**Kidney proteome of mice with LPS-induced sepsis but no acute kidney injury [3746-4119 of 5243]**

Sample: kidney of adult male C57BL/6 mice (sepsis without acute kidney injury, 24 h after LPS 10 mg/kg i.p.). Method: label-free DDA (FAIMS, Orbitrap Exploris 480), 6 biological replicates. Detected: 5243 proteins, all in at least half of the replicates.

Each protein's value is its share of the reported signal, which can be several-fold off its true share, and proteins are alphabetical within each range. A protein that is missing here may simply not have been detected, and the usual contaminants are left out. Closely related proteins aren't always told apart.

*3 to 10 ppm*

| Symbol | Accession | Description |
| --- | --- | --- |
| Abcd4 | O89016 | Lysosomal cobalamin transporter ABCD4 |
| Abr | Q5SSL4 | Active breakpoint cluster region-related protein |
| Actn3 | O88990 | Alpha-actinin-3 |
| Adissp | Q9D1K7 | Adipose-secreted signaling protein |
| Ado | Q6PDY2 | 2-aminoethanethiol dioxygenase |
| Adpgk | Q8VDL4 | ADP-dependent glucokinase |
| Agpat5 | Q9D1E8 | 1-acyl-sn-glycerol-3-phosphate acyltransferase epsilon |
| Alas1 | Q8VC19 | 5-aminolevulinate synthase, non-specific, mitochondrial |
| Aldh3b1 | Q80VQ0 | Aldehyde dehydrogenase family 3 member B1 |
| Alkbh3 | Q8K1E6 | Alpha-ketoglutarate-dependent dioxygenase alkB homolog 3 |
| Amfr | Q9R049 | E3 ubiquitin-protein ligase AMFR |
| Ankmy2 | Q3TPE9 | Ankyrin repeat and MYND domain-containing protein 2 |
| Ankrd17 | Q99NH0 | Ankyrin repeat domain-containing protein 17 |
| Ankrd44 | B2RXR6 | Serine/threonine-protein phosphatase 6 regulatory ankyrin repeat subunit B |
| Anp32e | P97822 | Acidic leucine-rich nuclear phosphoprotein 32 family member E |
| Anxa13 | Q99JG3 | Annexin A13 |
| Aoah | O35298 | Acyloxyacyl hydrolase |
| Ap3s2 | Q8BSZ2 | AP-3 complex subunit sigma-2 |
| Aqp2 | P56402 | Aquaporin-2 |
| Aqr | Q8CFQ3 | RNA helicase aquarius |
| Arc | Q9WV31 | Activity-regulated cytoskeleton-associated protein |
| Arfgap1 | Q9EPJ9 | ADP-ribosylation factor GTPase-activating protein 1 |
| Arhgap27 | A2AB59 | Rho GTPase-activating protein 27 |
| Arl2 | Q9D0J4 | ADP-ribosylation factor-like protein 2 |
| Asah2 | Q9JHE3 | Neutral ceramidase |
| Asb9 | Q91ZT8 | Ankyrin repeat and SOCS box protein 9 |
| Ascc3 | E9PZJ8 | Activating signal cointegrator 1 complex subunit 3 |
| Atp11b | Q6DFW5 | Phospholipid-transporting ATPase IF |
| Atp6ap2 | Q9CYN9 | Renin receptor |
| Atp6v0a2 | P15920 | V-type proton ATPase 116 kDa subunit a 2 |
| Bax | Q07813 | Apoptosis regulator BAX |
| Bcar1 | Q61140 | Breast cancer anti-estrogen resistance protein 1 |
| Bcas3 | Q8CCN5 | BCAS3 microtubule associated cell migration factor |
| Bles03 | Q8VD62 | UPF0696 protein C11orf68 homolog |
| Bnip1 | Q6QD59 | Vesicle transport protein SEC20 |
| Bnip3 | O55003 | BCL2/adenovirus E1B 19 kDa protein-interacting protein 3 |
| Bri3bp | Q8BXV2 | BRI3-binding protein |
| Brox | Q8K2Q7 | BRO1 domain-containing protein BROX |
| Bzw2 | Q2L4X1 | eIF5-mimic protein 1 |
| C4bpa | P08607 | C4b-binding protein |
| C8g | Q8VCG4 | Complement component C8 gamma chain |
| Casp3 | P70677 | Caspase-3 |
| Cbr2 | P08074 | Carbonyl reductase [NADPH] 2 |
| Cc2d1b | Q8BRN9 | Coiled-coil and C2 domain-containing protein 1B |
| Ccdc25 | Q78PG9 | Coiled-coil domain-containing protein 25 |
| Ccny | Q8BGU5 | Cyclin-Y |
| Cd34 | Q64314 | Hematopoietic progenitor cell antigen CD34 |
| Cd5l | Q9QWK4 | CD5 antigen-like |
| Cd93 | O89103 | Complement component C1q receptor |
| Cdk5rap3 | Q99LM2 | CDK5 regulatory subunit-associated protein 3 |
| Chmp2b | Q8BJF9 | Charged multivesicular body protein 2b |
| Ciao2a | Q9DCL2 | Cytosolic iron-sulfur assembly component 2A |
| Cideb | O70303 | Lipid transferase CIDEB |
| Clasp2 | Q8BRT1 | CLIP-associating protein 2 |
| Clcn5 | Q9WVD4 | H(+)/Cl(-) exchange transporter 5 |
| Cnnm2 | Q3TWN3 | Metal transporter CNNM2 |
| Cnp | P16330 | 2',3'-cyclic-nucleotide 3'-phosphodiesterase |
| Col4a3 | Q9QZS0 | Collagen alpha-3(IV) chain |
| Colgalt1 | Q8K297 | Procollagen galactosyltransferase 1 |
| Commd1 | Q8K4M5 | COMM domain-containing protein 1 |
| Commd4 | Q9CQ02 | COMM domain-containing protein 4 |
| Copz2 | Q9JHH9 | Coatomer subunit zeta-2 |
| Coro2b | Q8BH44 | Coronin-2B |
| Cpn1 | Q9JJN5 | Carboxypeptidase N catalytic chain |
| Cpn2 | Q9DBB9 | Carboxypeptidase N subunit 2 |
| Cpsf2 | O35218 | Cleavage and polyadenylation specificity factor subunit 2 |
| Cpsf7 | Q8BTV2 | Cleavage and polyadenylation specificity factor subunit 7 |
| Creld1 | Q91XD7 | Protein disulfide isomerase Creld1 |
| Crppa | Q5RJG7 | D-ribitol-5-phosphate cytidylyltransferase |
| Csnk1g2 | Q8BVP5 | Casein kinase I isoform gamma-2 |
| Cstf3 | Q99LI7 | Cleavage stimulation factor subunit 3 |
| Ctcf | Q61164 | Transcriptional repressor CTCF |
| Ctss | O70370 | Cathepsin S |
| Cwh43 | Q91YL7 | PGAP2-interacting protein |
| Cyba | Q61462 | Cytochrome b-245 light chain |
| Cyp1b1 | Q64429 | Cytochrome P450 1B1 |
| Cyp4a12a | Q91WL5 | Cytochrome P450 4A12A |
| Cyrib | Q921M7 | CYFIP-related Rac1 interactor B |
| Cyth1 | Q9QX11 | Cytohesin-1 |
| Dcaf7 | P61963 | DDB1- and CUL4-associated factor 7 |
| Dctn6 | Q9WUB4 | Dynactin subunit 6 |
| Ddrgk1 | Q80WW9 | DDRGK domain-containing protein 1 |
| Dhx36 | Q8VHK9 | ATP-dependent DNA/RNA helicase DHX36 |
| Diaph2 | O70566 | Protein diaphanous homolog 2 |
| Dis3 | Q9CSH3 | Exosome complex exonuclease RRP44 |
| Dmac2 | Q9D7K5 | Distal membrane-arm assembly complex protein 2 |
| Dnajc28 | Q8VCE1 | DnaJ homolog subfamily C member 28 |
| Dnajc9 | Q91WN1 | DnaJ homolog subfamily C member 9 |
| Dock5 | B2RY04 | Dedicator of cytokinesis protein 5 |
| Dock7 | Q8R1A4 | Dedicator of cytokinesis protein 7 |
| Dpt | Q9QZZ6 | Dermatopontin |
| Dtd1 | Q9DD18 | D-aminoacyl-tRNA deacylase 1 |
| Dus3l | Q91XI1 | tRNA-dihydrouridine(47) synthase [NAD(P)(+)]-like |
| Ei24 | Q61070 | Etoposide-induced protein 2.4 |
| Eif1ax | Q8BMJ3 | Eukaryotic translation initiation factor 1A, X-chromosomal |
| Eif2b5 | Q8CHW4 | Translation initiation factor eIF2B subunit epsilon |
| Eif4e2 | Q8BMB3 | Eukaryotic translation initiation factor 4E type 2 |
| Eif4ebp2 | P70445 | Eukaryotic translation initiation factor 4E-binding protein 2 |
| Emc4 | Q9CZX9 | ER membrane protein complex subunit 4 |
| Enoph1 | Q8BGB7 | Enolase-phosphatase E1 |
| Eri3 | Q8C460 | ERI1 exoribonuclease 3 |
| Esam | Q925F2 | Endothelial cell-selective adhesion molecule |
| Evi5 | P97366 | Ecotropic viral integration site 5 protein |
| Exoc6 | Q8R313 | Exocyst complex component 6 |
| F9 | P16294 | Coagulation factor IX |
| Fbxl15 | Q91W61 | F-box/LRR-repeat protein 15 |
| Fcgr2 | P08101 | Low affinity immunoglobulin gamma Fc region receptor II |
| Fhip2a | Q8CDM8 | FHF complex subunit HOOK interacting protein 2A |
| Foxk1 | P42128 | Forkhead box protein K1 |
| Frg1 | P97376 | Protein FRG1 |
| Gadd45gip1 | Q9CR59 | Large ribosomal subunit protein mL64 |
| Gale | Q8R059 | UDP-glucose 4-epimerase |
| Ganc | Q8BVW0 | Neutral alpha-glucosidase C |
| Gar1 | Q9CY66 | H/ACA ribonucleoprotein complex subunit 1 |
| Ggt5 | Q9Z2A9 | Glutathione hydrolase 5 proenzyme |
| Glb1l2 | Q3UPY5 | Beta-galactosidase-1-like protein 2 |
| Glrx2 | Q923X4 | Glutaredoxin-2, mitochondrial |
| Golga7 | Q91W53 | Golgin subfamily A member 7 |
| Gorasp1 | Q91X51 | Golgi reassembly-stacking protein 1 |
| Grn | P28798 | Progranulin |
| Gsdmd | Q9D8T2 | Gasdermin-D |
| Gsk3a | Q2NL51 | Glycogen synthase kinase-3 alpha |
| Gtf2f2 | Q8R0A0 | General transcription factor IIF subunit 2 |
| Habp4 | Q9JKS5 | Intracellular hyaluronan-binding protein 4 |
| Hddc2 | Q3SXD3 | 5'-deoxynucleotidase HDDC2 |
| Hectd3 | Q3U487 | E3 ubiquitin-protein ligase HECTD3 |
| Hgsnat | Q3UDW8 | Heparan-alpha-glucosaminide N-acetyltransferase |
| Hikeshi | Q9DD02 | Protein Hikeshi |
| Hmgb3 | O54879 | High mobility group protein B3 |
| Hmox1 | P14901 | Heme oxygenase 1 |
| Hnf4a | P49698 | Hepatocyte nuclear factor 4-alpha |
| Hras | Q61411 | GTPase HRas |
| Hsd3b2 | P26149 | 3 beta-hydroxysteroid dehydrogenase/Delta 5-->4-isomerase type 2 |
| Hycc2 | Q8C729 | Hyccin 2 |
| Idnk | Q8R0J8 | Probable gluconokinase |
| Ier3ip1 | Q9CR20 | Immediate early response 3-interacting protein 1 |
| Ifi35 | Q9D8C4 | Interferon-induced 35 kDa protein homolog |
| Ifitm3 | Q9CQW9 | Interferon-induced transmembrane protein 3 |
| Igf2bp2 | Q5SF07 | Insulin-like growth factor 2 mRNA-binding protein 2 |
| Igfbp4 | P47879 | Insulin-like growth factor-binding protein 4 |
| Ilkap | Q8R0F6 | Integrin-linked kinase-associated serine/threonine phosphatase 2C |
| Ints3 | Q7TPD0 | Integrator complex subunit 3 |
| Ipo9 | Q91YE6 | Importin-9 |
| Irf2bpl | Q8K3X4 | Probable E3 ubiquitin-protein ligase IRF2BPL |
| Irf3 | P70671 | Interferon regulatory factor 3 |
| Itgb6 | Q9Z0T9 | Integrin beta-6 |
| Jmjd8 | Q3TA59 | JmjC domain-containing protein 8 |
| Kbtbd11 | Q8BNW9 | Kelch repeat and BTB domain-containing protein 11 |
| Keap1 | Q9Z2X8 | Kelch-like ECH-associated protein 1 |
| Kif12 | Q9D2Z8 | Kinesin-like protein KIF12 |
| Krt20 | Q9D312 | Keratin, type I cytoskeletal 20 |
| Lgalsl | Q8VED9 | Galectin-related protein |
| Lims2 | Q91XD2 | LIM and senescent cell antigen-like-containing domain protein 2 |
| Lin7a | Q8JZS0 | Protein lin-7 homolog A |
| Lrrc57 | Q9D1G5 | Leucine-rich repeat-containing protein 57 |
| Lsm12 | Q9D0R8 | Protein LSM12 |
| Lsm2 | O35900 | U6 snRNA-associated Sm-like protein LSm2 |
| Lsp1 | P19973 | Lymphocyte-specific protein 1 |
| Ltf | P08071 | Lactotransferrin |
| Luc7l | Q9CYI4 | Putative RNA-binding protein Luc7-like 1 |
| Lyrm2 | Q8R033 | LYR motif-containing protein 2 |
| Lzic | Q8K3C3 | Protein LZIC |
| Lztfl1 | Q9JHQ5 | Leucine zipper transcription factor-like protein 1 |
| Map1b | P14873 | Microtubule-associated protein 1B |
| Mars2 | Q499X9 | Methionine--tRNA ligase, mitochondrial |
| Mcm6 | P97311 | DNA replication licensing factor MCM6 |
| Mfap1a | C0HKD8 | Microfibrillar-associated protein 1A |
| Mfap4 | Q9D1H9 | Microfibril-associated glycoprotein 4 |
| Micu3 | Q9CTY5 | Calcium uptake protein 3, mitochondrial |
| Mindy2 | Q6PDI6 | Ubiquitin carboxyl-terminal hydrolase MINDY-2 |
| Mios | Q8VE19 | GATOR2 complex protein MIOS |
| Mlst8 | Q9DCJ1 | Target of rapamycin complex subunit LST8 |
| Mob1b | Q8BPB0 | MOB kinase activator 1B |
| Mocos | Q14CH1 | Molybdenum cofactor sulfurase |
| Mocs1 | Q5RKZ7 | Molybdenum cofactor biosynthesis protein 1 |
| Mocs2 | Q9Z224 | Molybdopterin synthase sulfur carrier subunit |
| Mrpl20 | Q9CQL4 | Large ribosomal subunit protein bL20m |
| Mrpl32 | Q9DCI9 | Large ribosomal subunit protein bL32m |
| Mrpl9 | Q99N94 | Large ribosomal subunit protein bL9m |
| Mrps18c | Q8R2L5 | Small ribosomal subunit protein bS18m |
| Mtif3 | Q9CZD5 | Translation initiation factor IF-3, mitochondrial |
| Mtm1 | Q9Z2C5 | Myotubularin |
| Mtr | A6H5Y3 | Methionine synthase |
| Muc1 | Q02496 | Mucin-1 |
| Myo7a | P97479 | Unconventional myosin-VIIa |
| Myzap | Q3UIJ9 | Myocardial zonula adherens protein |
| Naa20 | P61600 | N-alpha-acetyltransferase 20 |
| Nadsyn1 | Q711T7 | Glutamine-dependent NAD(+) synthetase |
| Nat8f5 | Q9QXS8 | Probable N-acetyltransferase family 8 member 5 |
| Ncbp2 | Q9CQ49 | Nuclear cap-binding protein subunit 2 |
| Ndufaf5 | A2APY7 | Arginine-hydroxylase NDUFAF5, mitochondrial |
| Nectin2 | P32507 | Nectin-2 |
| Nelfcd | Q922L6 | Negative elongation factor D |
| Nelfe | P19426 | Negative elongation factor E |
| Ngp | O08692 | Neutrophilic granule protein |
| Nhlrc3 | Q8CCH2 | NHL repeat-containing protein 3 |
| Nipbl | Q6KCD5 | Nipped-B-like protein |
| Nmnat1 | Q9EPA7 | Nicotinamide/nicotinic acid mononucleotide adenylyltransferase 1 |
| Nmral1 | Q8K2T1 | NmrA-like family domain-containing protein 1 |
| Nop2 | Q922K7 | 28S rRNA (cytosine-C(5))-methyltransferase |
| Nos1ap | Q9D3A8 | Carboxyl-terminal PDZ ligand of neuronal nitric oxide synthase protein |
| Nphs2 | Q91X05 | Podocin |
| Nr2f2 | P43135 | COUP transcription factor 2 |
| Nrp1 | P97333 | Neuropilin-1 |
| Nudcd1 | Q6PIP5 | NudC domain-containing protein 1 |
| Nudt16l1 | Q8VHN8 | Tudor-interacting repair regulator protein |
| Nup160 | Q9Z0W3 | Nuclear pore complex protein Nup160 |
| Nup35 | Q8R4R6 | Nucleoporin NUP35 |
| Nxf1 | Q99JX7 | Nuclear RNA export factor 1 |
| Oas1a | P11928 | 2'-5'-oligoadenylate synthase 1A |
| Osgep | Q8BWU5 | tRNA N6-adenosine threonylcarbamoyltransferase |
| P01665 | P01665 | Ig kappa chain V-III region PC 7043 |
| P01671 | P01671 | Ig kappa chain V-III region PC 7175 |
| P01801 | P01801 | Ig heavy chain V-III region J606 |
| Pak1ip1 | Q9DCE5 | p21-activated protein kinase-interacting protein 1 |
| Paox | Q8C0L6 | Peroxisomal N(1)-acetyl-spermine/spermidine oxidase |
| Papola | Q61183 | Poly(A) polymerase alpha |
| Pard3 | Q99NH2 | Partitioning defective 3 homolog |
| Pcna | P17918 | Proliferating cell nuclear antigen |
| Pctp | P53808 | Phosphatidylcholine transfer protein |
| Pdap1 | Q3UHX2 | 28 kDa heat- and acid-stable phosphoprotein |
| Pdcd11 | Q6NS46 | Protein RRP5 homolog |
| Pde8a | O88502 | High affinity cAMP-specific and IBMX-insensitive 3',5'-cyclic phosphodiesterase 8A |
| Pdgfrb | P05622 | Platelet-derived growth factor receptor beta |
| Pex10 | B1AUE5 | Peroxisome biogenesis factor 10 |
| Pex12 | Q8VC48 | Peroxisome assembly protein 12 |
| Phf11 | A6H5X4 | PHD finger protein 11 |
| Pigr | O70570 | Polymeric immunoglobulin receptor |
| Pigt | Q8BXQ2 | GPI-anchor transamidase component PIGT |
| Pik3c3 | Q6PF93 | Phosphatidylinositol 3-kinase catalytic subunit type 3 |
| Pik3r4 | Q8VD65 | Phosphoinositide 3-kinase regulatory subunit 4 |
| Pin4 | Q9CWW6 | Peptidyl-prolyl cis-trans isomerase NIMA-interacting 4 |
| Pitpnc1 | Q8K4R4 | Cytoplasmic phosphatidylinositol transfer protein 1 |
| Plcg1 | Q62077 | 1-phosphatidylinositol 4,5-bisphosphate phosphodiesterase gamma-1 |
| Pllp | Q9DCU2 | Plasmolipin |
| Plod3 | Q9R0E1 | Multifunctional procollagen lysine hydroxylase and glycosyltransferase LH3 |
| Plpp1 | Q61469 | Phospholipid phosphatase 1 |
| Poldip3 | Q8BG81 | Polymerase delta-interacting protein 3 |
| Ppp1r11 | Q8K1L5 | E3 ubiquitin-protein ligase PPP1R11 |
| Ppp1r12c | Q3UMT1 | Protein phosphatase 1 regulatory subunit 12C |
| Ppp4c | P97470 | Serine/threonine-protein phosphatase 4 catalytic subunit |
| Ppp4r1 | Q8K2V1 | Serine/threonine-protein phosphatase 4 regulatory subunit 1 |
| Ppp4r2 | Q0VGB7 | Serine/threonine-protein phosphatase 4 regulatory subunit 2 |
| Pqbp1 | Q91VJ5 | Polyglutamine-binding protein 1 |
| Prkca | P20444 | Protein kinase C alpha type |
| Prorsd1 | Q9D820 | Prolyl-tRNA synthetase associated domain-containing protein 1 |
| Prpf38b | Q80SY5 | Pre-mRNA-splicing factor 38B |
| Ptk2b | Q9QVP9 | Protein-tyrosine kinase 2-beta |
| Ptma | P26350 | Prothymosin alpha |
| Ptms | Q9D0J8 | Parathymosin |
| Ptp4a2 | O70274 | Protein tyrosine phosphatase type IVA 2 |
| Pxk | Q8BX57 | PX domain-containing protein kinase-like protein |
| Pym1 | Q8CHP5 | Partner of Y14 and mago |
| Q5EBG8 | Q5EBG8 | Uncharacterized protein C1orf50 homolog |
| Q80WR5 | Q80WR5 | UPF0688 protein C1orf174 homolog |
| Qki | Q9QYS9 | KH domain-containing RNA-binding protein QKI |
| Rab12 | P35283 | Ras-related protein Rab-12 |
| Rabif | Q91X96 | Guanine nucleotide exchange factor MSS4 |
| Ralbp1 | Q62172 | RalA-binding protein 1 |
| Rap2b | P61226 | Ras-related protein Rap-2b |
| Rapgef3 | Q8VCC8 | Rap guanine nucleotide exchange factor 3 |
| Rbbp5 | Q8BX09 | Retinoblastoma-binding protein 5 |
| Rbm17 | Q8JZX4 | Splicing factor 45 |
| Rbm4b | Q8VE92 | RNA-binding protein 4B |
| Rbpms2 | Q8VC52 | RNA-binding protein with multiple splicing 2 |
| Rcn1 | Q05186 | Reticulocalbin-1 |
| Rcor3 | Q6PGA0 | REST corepressor 3 |
| Retn | Q99P87 | Resistin |
| Retnlb | Q99P86 | Resistin-like beta |
| Rgl3 | Q3UYI5 | Ral guanine nucleotide dissociation stimulator-like 3 |
| Rhob | P62746 | Rho-related GTP-binding protein RhoB |
| Rictor | Q6QI06 | Rapamycin-insensitive companion of mTOR |
| Rnase4 | Q9JJH1 | Ribonuclease 4 |
| Rnf7 | Q9WTZ1 | RING-box protein 2 |
| Rpa1 | Q8VEE4 | Replication protein A 70 kDa DNA-binding subunit |
| Rpl21 | O09167 | Large ribosomal subunit protein eL21 |
| Rpl24 | Q8BP67 | Large ribosomal subunit protein eL24 |
| Rpl29 | P47915 | Large ribosomal subunit protein eL29 |
| RtcA | Q9D7H3 | RNA 3'-terminal phosphate cyclase |
| Rusf1 | Q91W34 | RUS family member 1 |
| Rwdd1 | Q9CQK7 | RWD domain-containing protein 1 |
| Scamp4 | Q9JKV5 | Secretory carrier-associated membrane protein 4 |
| Sdc4 | O35988 | Syndecan-4 |
| Sdf4 | Q61112 | 45 kDa calcium-binding protein |
| Sdhaf4 | Q8BTE0 | Succinate dehydrogenase assembly factor 4, mitochondrial |
| Selenom | Q8VHC3 | Selenoprotein M |
| Sema4d | O09126 | Semaphorin-4D |
| Serpind1 | P49182 | Heparin cofactor 2 |
| Sestd1 | Q80UK0 | SEC14 domain and spectrin repeat-containing protein 1 |
| Shank3 | Q4ACU6 | SH3 and multiple ankyrin repeat domains protein 3 |
| Shroom2 | A2ALU4 | Protein Shroom2 |
| Sirt4 | Q8R216 | NAD-dependent protein lipoamidase sirtuin-4, mitochondrial |
| Slc10a2 | P70172 | Ileal sodium/bile acid cotransporter |
| Slc13a2 | Q9ES88 | Solute carrier family 13 member 2 |
| Slc15a2 | Q9ES07 | Solute carrier family 15 member 2 |
| Slc25a17 | O70579 | Peroxisomal membrane protein PMP34 |
| Slc25a19 | Q9DAM5 | Mitochondrial thiamine pyrophosphate carrier |
| Slc25a25 | A2ASZ8 | Mitochondrial adenyl nucleotide antiporter SLC25A25 |
| Slc2a5 | Q9WV38 | Solute carrier family 2, facilitated glucose transporter member 5 |
| Slc2a9 | Q3T9X0 | Solute carrier family 2, facilitated glucose transporter member 9 |
| Slc30a1 | Q60738 | Proton-coupled zinc antiporter SLC30A1 |
| Slc39a7 | Q31125 | Zinc transporter SLC39A7 |
| Slc4a2 | P13808 | Anion exchange protein 2 |
| Slco4c1 | Q8BGD4 | Solute carrier organic anion transporter family member 4C1 |
| Smim24 | Q0VG18 | Small integral membrane protein 24 |
| Smtn | Q921U8 | Smoothelin |
| Smtnl2 | Q8CI12 | Smoothelin-like protein 2 |
| Snapin | Q9Z266 | SNARE-associated protein Snapin |
| Snf8 | Q9CZ28 | Vacuolar-sorting protein SNF8 |
| Sntb1 | Q99L88 | Beta-1-syntrophin |
| Spg21 | Q9CQC8 | Maspardin |
| Sphk2 | Q9JIA7 | Sphingosine kinase 2 |
| Spint1 | Q9R097 | Kunitz-type protease inhibitor 1 |
| Sppl2a | Q9JJF9 | Signal peptide peptidase-like 2A |
| Sqstm1 | Q64337 | Sequestosome-1 |
| Sra1 | Q80VJ2 | Steroid receptor RNA activator 1 |
| Src | P05480 | Proto-oncogene tyrosine-protein kinase Src |
| Srm | Q64674 | Spermidine synthase |
| St8sia1 | Q64687 | Alpha-N-acetylneuraminide alpha-2,8-sialyltransferase |
| Stag2 | O35638 | Cohesin subunit SA-2 |
| Stam | P70297 | Signal transducing adapter molecule 1 |
| Stx18 | Q8VDS8 | Syntaxin-18 |
| Stx5 | Q8K1E0 | Syntaxin-5 |
| Stx6 | Q9JKK1 | Syntaxin-6 |
| Svil | Q8K4L3 | Supervillin |
| Sympk | Q80X82 | Symplekin |
| Synj1 | Q8CHC4 | Synaptojanin-1 |
| Taok3 | Q8BYC6 | Serine/threonine-protein kinase TAO3 |
| Tbc1d15 | Q9CXF4 | TBC1 domain family member 15 |
| Tbce | Q8CIV8 | Tubulin-specific chaperone E |
| Tbl2 | Q9R099 | Transducin beta-like protein 2 |
| Thbd | P15306 | Thrombomodulin |
| Timm17b | Q9Z0V7 | Mitochondrial import inner membrane translocase subunit Tim17-B |
| Tmem126b | Q9D1R1 | Complex I assembly factor TMEM126B, mitochondrial |
| Tmem176a | Q9DCS1 | Transmembrane protein 176A |
| Tmem201 | A2A8U2 | Transmembrane protein 201 |
| Tmem72 | Q8C3K5 | Transmembrane protein 72 |
| Tomm40l | Q9CZR3 | Mitochondrial import receptor subunit TOM40B |
| Tor3a | Q9ER38 | Torsin-3A |
| Tpcn1 | Q9EQJ0 | Two pore calcium channel protein 1 |
| Trir | Q9D735 | Telomerase RNA component interacting RNase |
| Tsc22d1 | P62500 | TSC22 domain family protein 1 |
| Tspan14 | Q8QZY6 | Tetraspanin-14 |
| Tssc4 | Q9JHE7 | U5 small nuclear ribonucleoprotein TSSC4 |
| Tstd3 | Q9D0B5 | Thiosulfate sulfurtransferase/rhodanese-like domain-containing protein 3 |
| Ttc1 | Q91Z38 | Tetratricopeptide repeat protein 1 |
| Tuba8 | Q9JJZ2 | Tubulin alpha-8 chain |
| Tulp3 | O88413 | Tubby-related protein 3 |
| Twf2 | Q9Z0P5 | Twinfilin-2 |
| Txnl4a | P83877 | Thioredoxin-like protein 4A |
| Tysnd1 | Q9DBA6 | Peroxisomal leader peptide-processing protease |
| Ube3c | Q80U95 | Ubiquitin-protein ligase E3C |
| Ubiad1 | Q9DC60 | UbiA prenyltransferase domain-containing protein 1 |
| Ubtf | P25976 | Nucleolar transcription factor 1 |
| Uevld | Q3U1V6 | Ubiquitin-conjugating enzyme E2 variant 3 |
| Unc45a | Q99KD5 | Protein unc-45 homolog A |
| Uqcc4 | Q6RUT7 | Ubiquinol-cytochrome c reductase complex assembly factor 4 |
| Uqcc5 | Q8C1Q6 | Ubiquinol-cytochrome c reductase complex assembly factor 5 |
| Vcpip1 | Q8CDG3 | Deubiquitinating protein VCPIP1 |
| Virma | A2AIV2 | Protein virilizer homolog |
| Vps16 | Q920Q4 | Vacuolar protein sorting-associated protein 16 homolog |
| Wasl | Q91YD9 | Actin nucleation-promoting factor WASL |
| Wdr24 | Q8CFJ9 | GATOR2 complex protein WDR24 |
| Wdr3 | Q8BHB4 | WD repeat-containing protein 3 |
| Wnk1 | P83741 | Serine/threonine-protein kinase WNK1 |
| Wwp1 | Q8BZZ3 | NEDD4-like E3 ubiquitin-protein ligase WWP1 |
| Xpo5 | Q924C1 | Exportin-5 |
| Xrcc6 | P23475 | X-ray repair cross-complementing protein 6 |
| Yipf4 | Q8C407 | Protein YIPF4 |
| Yipf5 | Q9EQQ2 | Protein YIPF5 |
| Yy1 | Q00899 | Transcriptional repressor protein YY1 |
| Zfr | O88532 | Zinc finger RNA-binding protein |
| Znf638 | Q61464 | Zinc finger protein 638 |
| Znrd2 | P56873 | Protein ZNRD2 |